== Transmembrane protein 14C (Tmem14c) in Mus musculus [Q9CQN6] ==

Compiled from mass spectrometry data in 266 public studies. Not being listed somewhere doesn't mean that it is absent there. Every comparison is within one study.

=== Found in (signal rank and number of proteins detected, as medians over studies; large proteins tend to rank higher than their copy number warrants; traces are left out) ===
  MII oocytes | #140 of 5200 (3 studies, 120 to 160)
  liver-recruited macrophages | #130 of 4600 (1 study)
  late 2-cell embryo | #160 of 5200 (2 studies, 120 to 210)
  late 1-cell embryo | #190 of 5200 (2 studies, 97 to 280)
  oocytes | #120 of 2000 (4 studies, 19 to 520)
  metaphase II oocytes | #120 of 1600 (1 study)
  morula | #210 of 2400 (4 studies, 120 to 700)
  2-cell embryo | #180 of 1800 (2 studies, 170 to 190)
  8-cell embryo | #200 of 1900 (4 studies, 140 to 250)
  germinal vesicle oocytes | #200 of 1600 (1 study)
  brown adipose tissue | #350 of 4000 (8 studies, middle half 240 to 600)
  1-cell embryo | #250 of 2000 (2 studies, 150 to 340)
  4-cell embryo | #240 of 1700 (4 studies, 170 to 560)
  alveolar macrophages | #380 of 4000 (1 study)
  oocytes and preimplantation embryos | #330 of 2600 (1 study)
  blastocyst | #390 of 3100 (4 studies, 260 to 930)
  full-grown oocytes | #380 of 2200 (1 study)
  cultured microglia | #730 of 7000 (1 study)
  cardiac outflow tract | #790 of 6200 (1 study)
  CD4+ T cells | #920 of 7400 (3 studies, 900 to 4000)
  Hepa 1-6 cells | #870 of 6100 (2 studies, 650 to 1100)
  Y1 cells | #660 of 3400 (1 study)
  BV-2 cells | #890 of 6200 (3 studies, 830 to 2400)
  primary neurons | #1200 of 9200 (1 study)
  hepatocytes | #990 of 6600 (3 studies, 280 to 4800)
  skeletal muscle fibers | #530 of 1800 (1 study)
  subcutaneous adipose tissue | #1200 of 8700 (1 study)
  calvaria | #900 of 4600 (1 study)
  small intestine | #1100 of 6900 (1 study)
  tibialis anterior muscle | #740 of 3000 (1 study)
  visceral adipose tissue | #1400 of 8700 (1 study)
  subcutaneous white adipose tissue | #1200 of 6900 (2 studies, 970 to 1500)
  aortic root | #750 of 2400 (1 study)
  spleen | #1300 of 7500 (7 studies, 550 to 3400)
  CD8+ T cells | #1400 of 6700 (7 studies, 1100 to 2500)
  blood myeloid cells | #1300 of 6000 (1 study)
  femur | #1400 of 6200 (1 study)
  gastrocnemius muscle | #1200 of 4100 (3 studies, 700 to 1700)
  IMG microglial cells | #1600 of 8100 (1 study)
  liver | #1300 of 5300 (46 studies, middle half 900 to 1700)
  forearm bone | #1500 of 6400 (1 study)
  skeletal muscle | #1200 of 3800 (7 studies, 720 to 3200)
  primary hepatocytes | #1300 of 4900 (2 studies, 350 to 2300)
  kidney | #1600 of 6600 (10 studies, middle half 1100 to 2700)
  soleus muscle | #1300 of 4700 (2 studies, 900 to 1700)
  left ventricle | #1400 of 5100 (2 studies, 390 to 2400)
  Th17 cells | #1100 of 3100 (1 study)
  heart | #1400 of 4800 (13 studies, middle half 710 to 1900)
  heart infarct border zone | #1100 of 2900 (1 study)
  pelvis | #1600 of 6100 (1 study)
  stomach | #1900 of 8000 (2 studies, 1600 to 2200)
  bone marrow-derived macrophages | #1700 of 6200 (5 studies, 740 to 2400)
  lineage-negative bone marrow cells | #1400 of 4000 (1 study)
  ovary | #2000 of 7900 (1 study)
  colon | #1700 of 5700 (6 studies, 1600 to 3300)
  skin | #1700 of 5500 (2 studies, 1500 to 1900)
  back skin | #1400 of 3600 (1 study)
  epididymal white adipose tissue | #1800 of 6100 (2 studies, 1300 to 2300)
  J774A.1 cells | #1800 of 5900 (1 study)
  AML12 cells | #1800 of 5800 (2 studies, 1300 to 2300)
  intestine | #2100 of 7800 (2 studies, 1500 to 2700)
  pancreatic islets | #2200 of 8400 (3 studies, 1800 to 2700)
  embryonic fibroblasts | #2000 of 6400 (11 studies, middle half 1600 to 2500)
  muscle stem cells | #1900 of 5900 (2 studies, 1400 to 2400)
  retina | #1700 of 4600 (4 studies, 1100 to 3100)
  lymph node fibroblastic reticular cells | #1400 of 2800 (1 study)
  nucleus pulposus | #1700 of 4300 (1 study)
  immortalized bone marrow-derived macrophages | #2100 of 6300 (1 study)
  aorta | #1700 of 4200 (2 studies, 1400 to 2100)
  retinal progenitor cells | #1900 of 4700 (1 study)
  jejunum | #2400 of 7600 (2 studies, 980 to 3800)
  microglia | #2300 of 7000 (5 studies, 990 to 3000)
  AML cells | #2100 of 5600 (1 study)
  somites | #2400 of 7500 (1 study)
  activated T cells | #1400 of 2300 (1 study)
  pancreatic cancer cells | #2400 of 7100 (1 study)
  hippocampal neurons | #2500 of 7300 (2 studies)
  MIN6 cells | #2600 of 8300 (1 study)
  lung | #2300 of 6200 (8 studies, middle half 1600 to 3300)
  cerebral cortex | #2400 of 7000 (3 studies, 1200 to 2500)
  bEnd.3 cells | #2100 of 5300 (2 studies, 1200 to 3100)
  anterior presomitic mesoderm | #2600 of 7500 (1 study)
  preosteoclasts | #2200 of 5600 (1 study)
  right ventricle | #2100 of 4900 (1 study)
  hippocampus | #2500 of 6700 (8 studies, middle half 2100 to 2800)
  gastric epithelial cells | #2100 of 4400 (1 study)
  spinal cord macrophages | #2800 of 8400 (1 study)
  bone marrow-derived macrophages (Mus musculus with Mycobacterium avium) | #1500 of 2100 (1 study)
  colon epithelial cells | #2200 of 4700 (3 studies, 870 to 2700)
  gonadal white adipocytes | #2800 of 7600 (1 study)
  thoracic aorta | #2800 of 7900 (1 study)
  pancreas | #2800 of 7400 (2 studies, 1400 to 4300)
  cortical neurons | #2500 of 5800 (2 studies, 1500 to 3500)
  NIH-3T3 cells | #2300 of 4900 (3 studies, 1600 to 2900)
  hypothalamus | #2800 of 7100 (2 studies, 1300 to 4400)
  cytotoxic T cells | #2800 of 6800 (3 studies, 2400 to 3000)
  hematopoietic progenitor cells | #2800 of 6600 (1 study)
  C2C12 myotubes | #2100 of 3800 (3 studies)
  calvarial osteoblasts | #2500 of 4800 (1 study)
  brain | #2800 of 6300 (14 studies, middle half 2500 to 3200)
  striatum | #2600 of 5100 (2 studies, 2100 to 3000)
  embryonic stem cells | #2600 of 4900 (7 studies, 390 to 3300)
  granulosa cells | #2100 of 3200 (1 study)
  BMA3.1A7 cells | #2800 of 5500 (1 study)
  cerebellum | #3000 of 6500 (2 studies, 2400 to 3600)
  MEF cells | #2700 of 5100 (1 study)
  forepaw | #2200 of 3500 (1 study)
  cortical cultures | #2500 of 4200 (1 study)
  posterior presomitic mesoderm | #3300 of 7400 (1 study)
  brain endothelial cells | #3000 of 5500 (3 studies, 880 to 3400)
  testis | #4000 of 9500 (2 studies, 2500 to 5400)
  RAW264.7 cells | #3000 of 5300 (3 studies, 2700 to 3200)
  corpus callosum | #2900 of 4500 (1 study)
  T-cell blasts | #2800 of 4100 (1 study)
  Ba/F3 cells | #3300 of 5700 (1 study)
  MutuDC cells | #3500 of 6400 (1 study)
  B cells | #3800 of 6800 (2 studies, 3000 to 4600)
  T cells | #4000 of 7400 (1 study)
  small cell lung cancer cells | #3500 of 5700 (1 study)
  blood progenitor cells | #4200 of 8300 (1 study)
  activated B cells | #4100 of 7800 (2 studies, 2600 to 5700)
  mini-oocytes | #3600 of 6000 (1 study)
  LM3 cells | #3600 of 5800 (1 study)
  intestinal epithelial cells | #4300 of 7300 (1 study)
  Th2 cells | #4800 of 7100 (1 study)
  glomeruli | #6300 of 9700 (1 study)

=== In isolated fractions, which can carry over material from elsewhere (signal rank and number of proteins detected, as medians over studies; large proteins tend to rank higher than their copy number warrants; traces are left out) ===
  brain, mitochondria | #280 of 1900 (1 study)
  heart, membranes | #340 of 2700 (1 study)
  heart, mitochondria | #250 of 1300 (4 studies, 170 to 520)
  small intestinal epithelial cells, membranes | #540 of 6400 (1 study)
  liver, mitochondria | #460 of 2400 (3 studies, 450 to 510)
  liver, cytoplasm | #760 of 6600 (1 study)
  liver, membranes | #830 of 3500 (1 study)
  hepatic stellate cells, membranes | #930 of 3900 (1 study)
  cortical neuron soma, soma | #1200 of 5800 (1 study)
  J774 macrophages, light membranes | #870 of 3100 (1 study)
  bone marrow, membranes | #1600 of 8500 (1 study)
  cortical neuron neurites, neurites | #1300 of 4500 (1 study)
  hippocampus, synaptosomes | #2300 of 8100 (1 study)
  cerebral cortex, synaptosomes | #2300 of 8100 (1 study)

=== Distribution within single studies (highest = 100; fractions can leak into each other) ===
  fractions of 4T1 cells: motile vesicles 100, 2800 g pellet 50, blebbisomes 5, large extracellular vesicles 1

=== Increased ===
  cytoplasmic fraction of bone marrow cells from INR leukemic mice co-cultured with bone marrow endothelial cells; Compound 27 Elovl1 inhibitor (5 days) vs vehicle: 1.8× (n=3)
  primary CD4+ T cells from mice transduced with an empty vector; CD3/CD28 activation for 24 h vs non-stimulated, empty vector: 1.7× (n=4)
  primary CD4+ T cells from mice transduced with an empty vector; CD3/CD28 activation for 48 h vs non-stimulated, empty vector: 1.8× (n=4)
  Percoll-purified mitochondria from hearts of mice; Lrpprc knockout vs control at 7 weeks of age: 2.1× (n=4)
  ultrapure mitochondria isolated from liver of adult male C57BL/6N mice on a chow diet; IMT vs vehicle, both on a chow diet: 2.3× (n=3)
  ultrapure mitochondria isolated from liver of adult male C57BL/6N mice on a high-fat diet; IMT vs vehicle, both on a high-fat diet: 1.6× (n=3)
  mouse embryonic fibroblast (MEF) cells; osmotic stress (sucrose 450 mosm/L, 24 h) vs control medium, both mock transfected: 1.9× (n=5)
  mouse embryonic fibroblast (MEF) cells; osmotic stress (sucrose 450 mosm/L, 24 h) vs control medium, both Bpgm knockdown: 2.3× (n=5)
  back skin of adult mice; anti-IL-17RA antibody vs vehicle gel, both with imiquimod: 2.1× (n=6)
  subcutaneous white adipose tissue of male C57BL/6J mice; cold (5 °C) vs thermoneutral (30 °C), 3 weeks: 2.3× (n=5)

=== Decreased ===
  blastocysts from C57BL/6J female x PWK/PhJ male mice, cultured in vitro from 8-cell embryos vs full-grown oocytes of C57BL/6J female mice; blastocyst vs full-grown oocyte: 2.4× (n=2)
  EpCAM+ colonic epithelial cells sorted from distal colon of C57BL/6 mice; wild-type C. rodentium-attached cells (6 dpi) vs uninfected: 1.6× (n=3)
  EpCAM+ colonic epithelial cells sorted from distal colon of C57BL/6 mice; CRM12 C. rodentium-attached cells (6 dpi) vs uninfected: 1.4× (n=3)
  mouse embryonic stem cells (E14TG2a) differentiated towards epiblast-like cells; 72 h of epiblast-like cell induction vs untreated: 2.7× (n=4)
  epiblast-like cells differentiated for 48 h from mouse J1 embryonic stem cells vs naive mouse J1 embryonic stem cells cultured in 2i/LIF; epiblast-like cells (48 h differentiation) vs naive embryonic stem cells, both wild type: 1.6× (n=3)
  medium conditioned for 24 h by gonadal white adipose tissue adipocytes from high-fat-diet-fed mice; medium from Atg7 knockout adipocytes vs medium from wild type adipocytes, both on high-fat diet: 1.6× (n=4)
  immortalized mouse macrophages with CRISPR MARCKS knockout; LPS (24 h) vs untreated, in MARCKS knockout cells: 1.8× (n=3)
  mouse oocytes and preimplantation embryos; late 1-cell embryo vs MII oocyte: 1.9× (n=3)
  liver of mice; CDAHFD vs regular chow: 1.6× (n=6)
  liver of mice; advanced NASH (fibrotic) vs normal: 1.9× (n=8)

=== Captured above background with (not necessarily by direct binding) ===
  biotinylated proteins captured from hippocampal CA1 pyramidal neurons of mice; PSD95 intrabody-TurboID vs control TurboID, wild-type mice, 6 months: 2.6× (n=4)
  biotinylated proteins captured from hippocampal CA1 pyramidal neurons of mice; PSD95 intrabody-TurboID vs control TurboID: 2.3× (n=4)

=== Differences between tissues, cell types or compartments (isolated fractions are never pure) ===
  extracellular vesicles from mouse 4T1 breast cancer cells; MoVes vs small EVs: quantified only in MoVes (n=3)
  extracellular vesicles from mouse 4T1 breast cancer cells; MoVes vs large EVs: 120× higher (n=3)
  Mus musculus; brain capillary fraction vs whole brain lysate: 2.8× higher (n=4)
  Mus musculus; epithelial cell-enriched fraction vs whole jejunum tissue: 1.6× higher (n=9)